NCU01948 (Ribosomal protein Srp1) in Neurospora crassa

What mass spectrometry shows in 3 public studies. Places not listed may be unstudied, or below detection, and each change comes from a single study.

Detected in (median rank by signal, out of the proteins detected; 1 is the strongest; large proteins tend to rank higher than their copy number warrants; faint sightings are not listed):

cultured cells	no. 260 of 3200 (2 studies, 76 to 450)
mycelium	no. 750 of 3600 (1 study)
conidia	no. 890 of 3600 (1 study)